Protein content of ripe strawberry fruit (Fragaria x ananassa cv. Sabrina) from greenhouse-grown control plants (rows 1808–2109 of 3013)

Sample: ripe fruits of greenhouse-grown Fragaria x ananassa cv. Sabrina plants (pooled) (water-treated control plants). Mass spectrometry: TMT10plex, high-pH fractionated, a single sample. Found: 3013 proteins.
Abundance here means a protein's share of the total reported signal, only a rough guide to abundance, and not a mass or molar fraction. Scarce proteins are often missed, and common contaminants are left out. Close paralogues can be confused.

• 1365991572 – uncharacterized protein LOC112197740 from Rosa chinensis [98 ppm]
• 1353882184 – dihydropyrimidinase isoform X2 from Prunus yedoensis [98 ppm]
• 1484644852 – alpha-aminoadipic semialdehyde synthase-like from Papaver somniferum [98 ppm]
• 1220083768 – elongation factor 2-like from Prunus avium [98 ppm]
• 1000986609 – glucose-6-phosphate isomerase, cytosolic isoform X1 from Ricinus communis [97 ppm]
• 1276249614 – Voltage-gated shaker-like K+ channel, subunit beta/KCNAB from Handroanthus impetiginosus [97 ppm]
• 1109270153 – ras-related protein RABH1b from Ipomoea nil [97 ppm]
• 1130858176 – Tetraspannin domain-containing protein from Cephalotus follicularis [97 ppm]
• 1358172578 – putative groES chaperonin family from Rosa chinensis [97 ppm]
• 1227916622 – alpha-aminoadipic semialdehyde synthase isoform X1 from Carica papaya [97 ppm]
• 1150100854 – uncharacterized protein LOC109815993 from Cajanus cajan [97 ppm]
• 951026435 – acylamino-acid-releasing enzyme from Vigna radiata [97 ppm]
• 1012178910 – T-complex protein 1 subunit beta from Arachis duranensis [97 ppm]
• 944054766 – hypothetical protein BRADI_4g31310v3 from Brachypodium distachyon [97 ppm]
• 1276257044 – Dihydrolipoamide acetyltransferase from Handroanthus impetiginosus [97 ppm]
• 731341013 – ATP synthase subunit beta, mitochondrial from Beta vulgaris [96 ppm]
• 1358178359 – hypothetical protein RchiOBHm_Chr2g0159801 from Rosa chinensis [96 ppm]
• 729448685 – importin subunit alpha isoform X1 from Tarenaya hassleriana [96 ppm]
• 1162557116 – puromycin-sensitive aminopeptidase isoform X1 from Prunus persica [96 ppm]
• 1269908007 – exocyst complex component SEC8-like from Durio zibethinus [96 ppm]
• 1358165453 – putative ribosomal protein L22/L17 from Rosa chinensis [96 ppm]
• 1220034606 – fasciclin-like arabinogalactan protein 8 from Prunus avium [96 ppm]
• 1142699953 – Glycine-rich RNA-binding, abscisic acid-inducible protein from Zea mays [96 ppm]
• 1269893133 – mitogen-activated protein kinase homolog MMK2-like isoform X1 from Durio zibethinus [96 ppm]
• 1109282305 – fructose-bisphosphate aldolase 1, chloroplastic from Ipomoea nil [96 ppm]
• 1358149220 – putative phenylalanine--tRNA ligase from Rosa chinensis [96 ppm]
• 75288884 – Putative UDP-rhamnose:rhamnosyltransferase 1 [95 ppm]
• 1139765047 – hypothetical protein PRUPE_6G051500 from Prunus persica [95 ppm]
• 1358145416 – putative chloroplast envelope protein translocase, IAP75 from Rosa chinensis [95 ppm]
• 1366046612 – serine/threonine-protein phosphatase 2A 65 kDa regulatory subunit A beta isoform-like from Rosa chinensis [95 ppm]
• 1220068918 – uncharacterized protein LOC110762543 from Prunus avium [95 ppm]
• 1273154391 – hypothetical protein AQUCO_03400205v1 from Aquilegia coerulea [95 ppm]
• 1365934739 – stomatin-like protein 2, mitochondrial from Rosa chinensis [95 ppm]
• 1365999922 – calcineurin B-like protein 3 isoform X1 from Rosa chinensis [95 ppm]
• 1366009954 – vesicle-associated membrane protein 721-like from Rosa chinensis [95 ppm]
• 1484837589 – heat shock 70 kDa protein 15-like from Papaver somniferum [95 ppm]
• 1358178310 – putative NAD(P)-binding domain, NEDD8-activating enzyme E1 regulatory subunit APP-BP1 from Rosa chinensis [95 ppm]
• 1358176751 – putative peptidase M20 from Rosa chinensis [94 ppm]
• 1358185880 – putative protein-serine/threonine phosphatase from Rosa chinensis [94 ppm]
• 1365963198 – FK506-binding protein 3-like isoform X1 from Rosa chinensis [94 ppm]
• 1216244001 – V-type proton ATPase subunit E from Manihot esculenta [94 ppm]
• 1269949549 – hexokinase-1-like from Durio zibethinus [94 ppm]
• 1358146965 – putative DNA oxidative demethylase from Rosa chinensis [94 ppm]
• 1344055192 – 40S ribosomal protein S8-like isoform X1 from Quercus suber [94 ppm]
• 1293594461 – oligopeptidase A from Apostasia shenzhenica [94 ppm]
• 1365963907 – nuclear pore complex protein NUP50A-like isoform X1 from Rosa chinensis [94 ppm]
• 1216289237 – carbonic anhydrase 2-like from Manihot esculenta [93 ppm]
• 1334306061 – hypothetical protein POPTR_009G129500 from Populus trichocarpa [93 ppm]
• 1220056699 – uncharacterized protein LOC110757219 from Prunus avium [93 ppm]
• 1273151711 – hypothetical protein AQUCO_04100114v1 from Aquilegia coerulea [93 ppm]
• 1358170173 – putative protein kinase CAMK-CDPK family from Rosa chinensis [93 ppm]
• 1358170221 – hypothetical protein RchiOBHm_Chr3g0482071 from Rosa chinensis [93 ppm]
• 1358147396 – putative 26S proteasome regulatory complex, non-ATPase subcomplex, subunit s5a from Rosa chinensis [93 ppm]
• 1347706049 – hypothetical protein GOBAR_AA16147 from Gossypium barbadense [93 ppm]
• 1365934701 – uncharacterized protein LOC112184839 isoform X1 from Rosa chinensis [93 ppm]
• 1358183455 – putative phosphomannomutase from Rosa chinensis [92 ppm]
• 1358162576 – putative thioredoxin-disulfide reductase from Rosa chinensis [92 ppm]
• 1229764761 – ATPase 11, plasma membrane-type-like isoform X1 from Momordica charantia [92 ppm]
• 225439602 – alpha-soluble NSF attachment protein from Vitis vinifera [92 ppm]
• 1271191131 – Heat shock 70 kDa protein, mitochondrial from Capsicum chinense [92 ppm]
• 1109096089 – phosphoenolpyruvate carboxylase 3-like from Camelina sativa [92 ppm]
• 1366040532 – eukaryotic peptide chain release factor GTP-binding subunit ERF3B isoform X1 from Rosa chinensis [92 ppm]
• 1338445076 – Splicing factor-like protein from Parasponia andersonii [92 ppm]
• 1366040641 – inositol-tetrakisphosphate 1-kinase 1 from Rosa chinensis [92 ppm]
• 729317308 – pyruvate dehydrogenase E1 component subunit beta-1, mitochondrial from Tarenaya hassleriana [92 ppm]
• 1216237043 – chaperone protein ClpB3, chloroplastic-like from Manihot esculenta [92 ppm]
• 1139779342 – hypothetical protein PRUPE_4G227900 from Prunus persica [91 ppm]
• 1273152812 – hypothetical protein AQUCO_03700087v1 from Aquilegia coerulea [91 ppm]
• 1279760810 – cell division cycle protein 48 homolog from Cucurbita moschata [91 ppm]
• 1358153703 – putative 6-phosphofructokinase from Rosa chinensis [91 ppm]
• 1338413058 – Acetyl-CoA carboxylase, alpha subunit from Parasponia andersonii [91 ppm]
• 1484748411 – glutamate decarboxylase 4-like from Papaver somniferum [91 ppm]
• 1387813893 – class II heat shock protein from Artemisia annua [91 ppm]
• 1191666233 – putative NAD(P)-binding domain-containing protein from Helianthus annuus [91 ppm]
• 1358152969 – putative L-arabinokinase from Rosa chinensis [91 ppm]
• 1353878697 – mannose-1-phosphate guanyltransferase alpha from Prunus yedoensis [91 ppm]
• 1338445386 – Arsenical pump ATPase from Trema orientale [91 ppm]
• 1249713229 – 5-methyltetrahydropteroyltriglutamate--homocysteine methyltransferase 1-like from Brassica napus [90 ppm]
• 951000971 – glyceraldehyde-3-phosphate dehydrogenase, cytosolic from Vigna radiata [90 ppm]
• 1338572788 – clathrin interactor EPSIN 1 from Capsella rubella [90 ppm]
• 703133523 – putative GDP-L-fucose synthase 2 from Morus notabilis [90 ppm]
• 1217010310 – probable voltage-gated potassium channel subunit beta from Hevea brasiliensis [90 ppm]
• 565497864 – acetyl-CoA carboxylase 1 isoform X1 from Capsella rubella [90 ppm]
• 1358184821 – putative tetrahydrofolate synthase from Rosa chinensis [90 ppm]
• 1139791834 – hypothetical protein PRUPE_2G292500 from Prunus persica [90 ppm]
• 1279794120 – NAD(P)H dehydrogenase (quinone) FQR1-like from Cucurbita moschata [90 ppm]
• 731382562 – aminoacylase-1 isoform X1 from Vitis vinifera [90 ppm]
• 1358155663 – putative Heat shock protein Hsp90 family from Rosa chinensis [90 ppm]
• 1503457340 – hypothetical protein APUTEX25_002761, partial from Auxenochlorella protothecoides [90 ppm]
• 1109224058 – fructose-bisphosphate aldolase 6, cytosolic-like from Ipomoea nil [90 ppm]
• 1226816377 – probable mannitol dehydrogenase from Spinacia oleracea [90 ppm]
• 1365989226 – protein transport protein Sec24-like At4g32640 from Rosa chinensis [90 ppm]
• 1269916944 – transketolase, chloroplastic from Durio zibethinus [90 ppm]
• 1117471757 – 60S ribosomal protein L28-2-like from Lupinus angustifolius [89 ppm]
• 1150140836 – coatomer subunit alpha-2 from Cajanus cajan [89 ppm]
• 1315953377 – hypothetical protein CUMW_156220 from Citrus unshiu [89 ppm]
• 1358180256 – putative isocitrate dehydrogenase (NADP(+)) from Rosa chinensis [89 ppm]
• 1352867894 – eukaryotic translation initiation factor 3 subunit J-like from Prunus yedoensis [89 ppm]
• 1229763080 – 2-oxoglutarate dehydrogenase, mitochondrial-like from Momordica charantia [89 ppm]
• 1358181130 – hypothetical protein RchiOBHm_Chr1g0326411 from Rosa chinensis [89 ppm]
• 1358153497 – putative ATPase, AAA-type, core, peptidase, FtsH from Rosa chinensis [89 ppm]
• 1366002103 – UBP1-associated protein 2C from Rosa chinensis [89 ppm]
• 1371493624 – Glutelin type-A 2 basic chain like from Actinidia chinensis [89 ppm]
• 566206421 – EEF1A lysine methyltransferase 2 from Populus trichocarpa [89 ppm]
• 1111027092 – DEAD-box ATP-dependent RNA helicase 11-like from Nicotiana attenuata [89 ppm]
• 1201306482 – Carbonic anhydrase from Macleaya cordata [88 ppm]
• 1365989352 – putative beta-D-xylosidase from Rosa chinensis [88 ppm]
• 1365968341 – protein MANNAN SYNTHESIS-RELATED 1-like from Rosa chinensis [88 ppm]
• 1358184352 – putative NADPH:quinone reductase from Rosa chinensis [88 ppm]
• 1389797045 – bifunctional nitrilase/nitrile hydratase NIT4A from Cynara cardunculus [88 ppm]
• 1387795139 – ubiquitin specific protease domain protein from Artemisia annua [88 ppm]
• 1200169208 – cinnamoyl-CoA hydratase-dehydrogenase from Populus davidiana [88 ppm]
• 1338622642 – 40S ribosomal protein S15-5 from Capsella rubella [88 ppm]
• 1524792350 – hypothetical protein POPTR_009G131200 from Populus trichocarpa [88 ppm]
• 1371532645 – Alpha-amylase from Actinidia chinensis [88 ppm]
• 1366022360 – ubiquitin domain-containing protein DSK2a-like from Rosa chinensis [88 ppm]
• 1208536347 – hypothetical protein CDL15_Pgr010198 from Punica granatum [88 ppm]
• 1150739587 – trafficking protein particle complex subunit 2-like isoform X1 from Asparagus officinalis [88 ppm]
• 1484675703 – luminal-binding protein 5-like from Papaver somniferum [88 ppm]
• 1358149439 – putative cathepsin F from Rosa chinensis [88 ppm]
• 1445425828 – Glycerol-3-phosphate dehydrogenase SDP6, mitochondrial, partial from Mucuna pruriens [88 ppm]
• 1371498894 – ABC transporter F family member 1 like from Actinidia chinensis [88 ppm]
• 1387833302 – ribosomal protein S11 from Artemisia annua [87 ppm]
• 1204914184 – lysine--tRNA ligase-like from Herrania umbratica [87 ppm]
• 1229787317 – cytochrome b5-like from Momordica charantia [87 ppm]
• 1431684293 – 3-ketoacyl-CoA thiolase 2, peroxisomal isoform X1 from Arachis hypogaea [87 ppm]
• 1269898093 – probable tRNA (guanine(26)-N(2))-dimethyltransferase 2 from Durio zibethinus [87 ppm]
• 1204923173 – pectinesterase 3 from Herrania umbratica [87 ppm]
• 1229762576 – elongation factor 1-alpha-like from Momordica charantia [87 ppm]
• 1229782648 – pleiotropic drug resistance protein 2-like from Momordica charantia [87 ppm]
• 1366019559 – uncharacterized protein Os08g0359500-like isoform X2 from Rosa chinensis [87 ppm]
• 1220075277 – RNA polymerase II degradation factor 1 from Prunus avium [87 ppm]
• 1365962604 – eukaryotic translation initiation factor from Rosa chinensis [86 ppm]
• 1524765930 – hypothetical protein POPTR_005G065700 from Populus trichocarpa [86 ppm]
• 1344019689 – fructose-bisphosphate aldolase 3, chloroplastic from Quercus suber [86 ppm]
• 1365962528 – serine acetyltransferase 5 from Rosa chinensis [86 ppm]
• 1365947176 – COP9 signalosome complex subunit 1 from Rosa chinensis [86 ppm]
• 1179543121 – leucine--tRNA ligase, cytoplasmic-like from Dendrobium catenatum [86 ppm]
• 1358169779 – putative thioredoxin-like protein from Rosa chinensis [85 ppm]
• 1366029667 – aspartate aminotransferase, chloroplastic isoform X1 from Rosa chinensis [85 ppm]
• 1305225267 – hypothetical protein CRG98_038547 from Punica granatum [85 ppm]
• 1193751357 – 26S proteasome regulatory subunit RPN13 isoform X1 from Arachis duranensis [85 ppm]
• 1365938139 – pyruvate kinase 1, cytosolic-like isoform X1 from Rosa chinensis [85 ppm]
• 1358158920 – putative tyrosine--tRNA ligase from Rosa chinensis [85 ppm]
• 1365975199 – uncharacterized protein LOC112191434 from Rosa chinensis [85 ppm]
• 947074031 – hypothetical protein GLYMA_13G327800 from Glycine max [85 ppm]
• 1333087502 – V-type proton ATPase subunit E-like from Cucurbita pepo [85 ppm]
• 1117545303 – enolase-like from Lupinus angustifolius [85 ppm]
• 1220055455 – chalcone--flavonone isomerase from Prunus avium [85 ppm]
• 1358153377 – putative oxidoreductase from Rosa chinensis [85 ppm]
• 1358141866 – hypothetical protein RchiOBHm_Chr7g0183221 from Rosa chinensis [85 ppm]
• 1366031678 – uncharacterized protein At3g49720-like from Rosa chinensis [85 ppm]
• 1371491416 – 2-hydroxyacyl-CoA lyase from Actinidia chinensis [84 ppm]
• 1365979038 – flowering locus K homology domain from Rosa chinensis [84 ppm]
• 1365991037 – sucrose nonfermenting 4-like protein isoform X1 from Rosa chinensis [84 ppm]
• 1358141910 – putative beta-aspartyl-peptidase from Rosa chinensis [84 ppm]
• 1366007150 – plasma membrane-associated cation-binding protein 1 from Rosa chinensis [84 ppm]
• 567907771 – acetolactate synthase small subunit 2, chloroplastic from Citrus clementina [84 ppm]
• 1366028225 – ras-related protein RABA5b from Rosa chinensis [84 ppm]
• 1365964675 – aromatic aminotransferase ISS1 isoform X1 from Rosa chinensis [84 ppm]
• 1358179894 – hypothetical protein RchiOBHm_Chr2g0176691 from Rosa chinensis [84 ppm]
• 1365963689 – 110 kDa U5 small nuclear ribonucleoprotein component CLO from Rosa chinensis [84 ppm]
• 1344033489 – chaperone protein dnaJ 10 from Quercus suber [84 ppm]
• 1366027037 – NPL4-like protein 1 from Rosa chinensis [84 ppm]
• 1102691933 – hypothetical protein TanjilG_08945 from Lupinus angustifolius [83 ppm]
• 357518913 – mitochondrial dicarboxylate/tricarboxylate transporter DTC from Medicago truncatula [83 ppm]
• 1002095828 – phenylalanine ammonia-lyase 2 from Solanum lycopersicum [83 ppm]
• 1358171833 – putative transcription factor/ chromatin remodeling BED-type(Zn) family from Rosa chinensis [83 ppm]
• 947056652 – hypothetical protein GLYMA_16G002500 from Glycine max [83 ppm]
• 1279776954 – 4-hydroxyphenylpyruvate dioxygenase from Cucurbita moschata [83 ppm]
• 1273145783 – hypothetical protein AQUCO_07600022v1 from Aquilegia coerulea [83 ppm]
• 1191646360 – putative alcohol dehydrogenase superfamily, zinc-type from Helianthus annuus [82 ppm]
• 1334304639 – hypothetical protein POPTR_009G052000 from Populus trichocarpa [82 ppm]
• 1149784754 – 17.5 kDa class II heat shock protein-like from Aegilops tauschii [82 ppm]
• 1279042077 – mitochondrial dicarboxylate/tricarboxylate transporter DTC-like from Olea europaea [82 ppm]
• 1431608256 – golgin candidate 6-like from Arachis hypogaea [82 ppm]
• 1173122268 – enoyl-[acyl-carrier-protein] reductase from Amborella trichopoda [82 ppm]
• 1358155850 – putative succinate-semialdehyde dehydrogenase (NAD(+)) from Rosa chinensis [82 ppm]
• 1279796850 – NADP-dependent malic enzyme from Cucurbita moschata [82 ppm]
• 1109300193 – 2-alkenal reductase (NADP(+)-dependent)-like from Ipomoea nil [82 ppm]
• 1375913791 – KH domain-containing protein At4g18375 isoform X1 from Populus trichocarpa [82 ppm]
• 1365938820 – dihydroxy-acid dehydratase, chloroplastic from Rosa chinensis [81 ppm]
• 1162513662 – elongation factor 1-gamma from Prunus persica [81 ppm]
• 1358180202 – putative carotenoid oxygenase from Rosa chinensis [81 ppm]
• 1293578866 – hypothetical protein AXF42_Ash017971 from Apostasia shenzhenica [81 ppm]
• 1139768567 – hypothetical protein PRUPE_6G251500 from Prunus persica [81 ppm]
• 729454775 – stearoyl-[acyl-carrier-protein] 9-desaturase, chloroplastic from Tarenaya hassleriana [81 ppm]
• 1219149702 – importin-5-like from Chenopodium quinoa [81 ppm]
• 1358184631 – putative Heat shock protein 70 family from Rosa chinensis [81 ppm]
• 1358174715 – putative BolA protein from Rosa chinensis [81 ppm]
• 802788007 – threonine--tRNA ligase, mitochondrial 1 from Jatropha curcas [81 ppm]
• 1012090317 – cinnamoyl-CoA reductase 1 from Arachis duranensis [81 ppm]
• 1344101687 – hypothetical protein GOBAR_DD27006 from Gossypium barbadense [81 ppm]
• 1150141151 – gamma aminobutyrate transaminase 3, chloroplastic from Cajanus cajan [81 ppm]
• 1334326477 – hypothetical protein POPTR_004G160300 from Populus trichocarpa [81 ppm]
• 1358162831 – putative lysine--tRNA ligase from Rosa chinensis [81 ppm]
• 1162579462 – thioredoxin domain-containing protein 9 homolog from Prunus persica [81 ppm]
• 1344110087 – hypothetical protein GOBAR_DD19373 from Gossypium barbadense [81 ppm]
• 1366045952 – SUMO-activating enzyme subunit 1A-like isoform X1 from Rosa chinensis [80 ppm]
• 1338447882 – Heat shock protein 70 family from Parasponia andersonii [80 ppm]
• 1358152131 – putative transcription factor WD40-like family from Rosa chinensis [80 ppm]
• 1366022269 – presequence protease 1, chloroplastic/mitochondrial-like from Rosa chinensis [80 ppm]
• 1366029178 – 60S ribosomal protein L22-2 from Rosa chinensis [80 ppm]
• 1358155585 – putative protein kinase TKL-Pl-6 family from Rosa chinensis [80 ppm]
• 1366036839 – uncharacterized protein LOC112176267 isoform X1 from Rosa chinensis [80 ppm]
• 1162511618 – uncharacterized protein LOC18789508 from Prunus persica [80 ppm]
• 460369292 – ankyrin repeat domain-containing protein 2B from Solanum lycopersicum [80 ppm]
• 1408183808 – hypothetical protein DM860_017653 from Cuscuta australis [80 ppm]
• 255550758 – ATP-dependent zinc metalloprotease FTSH 4, mitochondrial from Ricinus communis [80 ppm]
• 1366032521 – glutamate decarboxylase 4-like from Rosa chinensis [80 ppm]
• 1365961784 – polyadenylate-binding protein-interacting protein 3-like isoform X1 from Rosa chinensis [80 ppm]
• 802561465 – 5-methyltetrahydropteroyltriglutamate--homocysteine methyltransferase from Jatropha curcas [80 ppm]
• 1366002031 – uncharacterized protein LOC112202400 from Rosa chinensis [80 ppm]
• 1315953136 – hypothetical protein CUMW_158690 from Citrus unshiu [80 ppm]
• 1516574178 – unnamed protein product, partial from Brassica oleracea [80 ppm]
• 1389765794 – acetylornithine deacetylase isoform X1 from Cynara cardunculus [80 ppm]
• 1322412214 – hypothetical protein LSAT_2X82860 from Lactuca sativa [79 ppm]
• 1365965804 – probable serine protease EDA2 isoform X1 from Rosa chinensis [79 ppm]
• 1002242776 – dnaJ protein P58IPK homolog A from Oryza sativa [79 ppm]
• 1191651923 – putative FAD/NAD(P)-binding oxidoreductase from Helianthus annuus [79 ppm]
• 1139773053 – hypothetical protein PRUPE_5G125800 from Prunus persica [79 ppm]
• 1117498689 – plasma membrane ATPase 4-like from Lupinus angustifolius [79 ppm]
• 1271000519 – ADP,ATP carrier protein 1, mitochondrial from Capsicum baccatum [79 ppm]
• 1220052540 – ruBisCO large subunit-binding protein subunit alpha from Prunus avium [79 ppm]
• 1335234653 – ribulose-phosphate 3-epimerase chloroplastic-like from Trifolium pratense [79 ppm]
• 1276247839 – Ferredoxin--NADP(+) reductase from Handroanthus impetiginosus [79 ppm]
• 1366007042 – proteasome activator subunit 4 from Rosa chinensis [79 ppm]
• 1358176419 – putative pyridoxal 5'-phosphate synthase (glutamine hydrolyzing) from Rosa chinensis [79 ppm]
• 1365953496 – delta-1-pyrroline-5-carboxylate synthase isoform X1 from Rosa chinensis [78 ppm]
• 1338450127 – Alpha-hydroxy acid dehydrogenase, FMN-dependent from Parasponia andersonii [78 ppm]
• 1109196299 – phosphoenolpyruvate carboxylase-like from Ipomoea nil [78 ppm]
• 1350273954 – xanthine dehydrogenase 1 from Morus notabilis [78 ppm]
• 1191670829 – putative xyloglucan endotransglucosylase/hydrolase 1 from Helianthus annuus [78 ppm]
• 1220069292 – probable peroxygenase 4 from Prunus avium [78 ppm]
• 1365998815 – eukaryotic translation initiation factor isoform X1 from Rosa chinensis [78 ppm]
• 1382343521 – cyclophilin 1, partial from Geissaspis descampsii [78 ppm]
• 1393702379 – eukaryotic initiation factor 4A from Raphidocelis subcapitata [78 ppm]
• 460410483 – eukaryotic initiation factor 4A-3 from Solanum lycopersicum [78 ppm]
• 1281028573 – alpha-1,4 glucan phosphorylase L isozyme, chloroplastic/amyloplastic isoform X1 from Cucurbita maxima [78 ppm]
• 1430500940 – unnamed protein product from Triticum aestivum [78 ppm]
• 1009156248 – oxalate--CoA ligase-like from Ziziphus jujuba [77 ppm]
• 255541252 – transketolase, chloroplastic from Ricinus communis [77 ppm]
• 1358164179 – putative Heat shock protein 70 family from Rosa chinensis [77 ppm]
• 1358184658 – putative ClpA/B family, Clp ATPase, P-loop containing nucleoside triphosphate hydrolase from Rosa chinensis [77 ppm]
• 1358165424 – putative rubber elongation factor from Rosa chinensis [77 ppm]
• 1484795404 – dynamin-2A-like from Papaver somniferum [77 ppm]
• 1365973077 – protein ANTHESIS POMOTING FACTOR 1 from Rosa chinensis [77 ppm]
• 1358174214 – putative asparagine synthase (glutamine-hydrolyzing) from Rosa chinensis [77 ppm]
• 1358184457 – putative Rab-GTPase-TBC domain-containing protein from Rosa chinensis [77 ppm]
• 1358154105 – putative phosphosulfolactate synthase from Rosa chinensis [77 ppm]
• 1220030492 – probable aldo-keto reductase 2 from Prunus avium [77 ppm]
• 1358151089 – putative Longin-like domain-containing protein from Rosa chinensis [77 ppm]
• 729365000 – topless-related protein 3 isoform X1 from Tarenaya hassleriana [77 ppm]
• 1208529735 – hypothetical protein CDL15_Pgr005403 from Punica granatum [77 ppm]
• 357511863 – 60S ribosomal protein L22-3 from Medicago truncatula [77 ppm]
• 1109269159 – protein disulfide isomerase-like 2-3 from Ipomoea nil [77 ppm]
• 1366014258 – histone deacetylase HDT1-like from Rosa chinensis [76 ppm]
• 1009120443 – heat shock cognate 70 kDa protein 2-like isoform X2 from Ziziphus jujuba [76 ppm]
• 1358166139 – putative peptidylprolyl isomerase from Rosa chinensis [76 ppm]
• 1011994164 – probable methyltransferase PMT21 from Arachis duranensis [76 ppm]
• 1347679052 – hypothetical protein GOBAR_AA37379 from Gossypium barbadense [76 ppm]
• 1279008955 – fimbrin-5-like from Olea europaea [76 ppm]
• 1365976662 – bifunctional 3-dehydroquinate dehydratase/shikimate dehydrogenase, chloroplastic-like from Rosa chinensis [76 ppm]
• 1340479356 – pleiotropic drug resistance protein 2-like from Lactuca sativa [76 ppm]
• 1358153523 – putative membrane alanyl aminopeptidase from Rosa chinensis [76 ppm]
• 802752574 – mediator of RNA polymerase II transcription subunit 15 isoform X1 from Jatropha curcas [75 ppm]
• 1130834752 – Cpn60_TCP1 domain-containing protein from Cephalotus follicularis [75 ppm]
• 1365965255 – WD-40 repeat-containing protein MSI4-like from Rosa chinensis [75 ppm]
• 1358172880 – putative S-phase kinase-associated protein from Rosa chinensis [75 ppm]
• 1358147494 – putative translocon-associated protein (TRAP), alpha subunit from Rosa chinensis [75 ppm]
• 1208501990 – hypothetical protein CDL15_Pgr012014 from Punica granatum [75 ppm]
• 1365998036 – UPF0613 protein PB24D3.06c isoform X1 from Rosa chinensis [75 ppm]
• 1009105536 – ADP-ribosylation factor 1 from Ziziphus jujuba [75 ppm]
• 1358160185 – putative from Rosa chinensis [75 ppm]
• 1226817248 – T-complex protein 1 subunit zeta 1 from Spinacia oleracea [75 ppm]
• 1365958926 – probable cinnamyl alcohol dehydrogenase 9 from Rosa chinensis [75 ppm]
• 1338473516 – Methionyl-tRNA synthetase from Trema orientale [75 ppm]
• 526117553 – glutamine synthetase cytosolic isozyme 2 from Vitis vinifera [75 ppm]
• 1130856079 – GTP_EFTU domain-containing protein/EFG_C domain-containing protein/GTP_EFTU_D2 domain-containing protein/EFG_IV domain-containing protein from Cephalotus follicularis [75 ppm]
• 1117428721 – S-adenosylmethionine synthase 2 from Lupinus angustifolius [75 ppm]
• 1205945546 – phosphoenolpyruvate carboxylase, housekeeping isozyme from Sorghum bicolor [75 ppm]
• 596000837 – uncharacterized protein LOC18785354 from Prunus persica [75 ppm]
• 1366033223 – chaperone protein ClpC, chloroplastic from Rosa chinensis [74 ppm]
• 225463910 – ABC transporter F family member 4 from Vitis vinifera [74 ppm]
• 1366041655 – 60S ribosomal protein L15-1 from Rosa chinensis [74 ppm]
• 595791765 – thioredoxin M3, chloroplastic from Prunus persica [74 ppm]
• 1358178546 – putative NADH:ubiquinone reductase (non-electrogenic) from Rosa chinensis [74 ppm]
• 1365975739 – calcium-transporting ATPase 1, endoplasmic reticulum-type-like from Rosa chinensis [74 ppm]
• 1358181073 – putative dynamin GTPase from Rosa chinensis [74 ppm]
• 731333931 – serine/threonine-protein phosphatase 2A 65 kDa regulatory subunit A beta isoform from Beta vulgaris [74 ppm]
• 1281001501 – ATP-dependent 6-phosphofructokinase 5, chloroplastic-like from Cucurbita maxima [74 ppm]
• 1220068783 – ubiquitin-conjugating enzyme E2 4-like from Prunus avium [74 ppm]
• 75288885 – Putative UDP-glucose flavonoid 3-O-glucosyltransferase 3 [74 ppm]
• 1137170795 – 14-3-3 protein from Corchorus capsularis [74 ppm]
• 1358179319 – putative carboxylesterase from Rosa chinensis [74 ppm]
• 1009124734 – formate dehydrogenase, mitochondrial isoform X1 from Ziziphus jujuba [74 ppm]
• 1373960138 – ATP-dependent zinc metalloprotease FTSH 1, chloroplastic-like from Physcomitrella patens [73 ppm]
• 1389791464 – carbamoyl-phosphate synthase small chain, chloroplastic from Cynara cardunculus [73 ppm]
• 1366009419 – probable glutathione S-transferase from Rosa chinensis [73 ppm]
• 1389771086 – glucose-1-phosphate adenylyltransferase small subunit, chloroplastic/amyloplastic-like from Cynara cardunculus [73 ppm]
• 729397015 – transmembrane 9 superfamily member 1 from Tarenaya hassleriana [73 ppm]
• 1216291367 – 40S ribosomal protein S7-like from Manihot esculenta [73 ppm]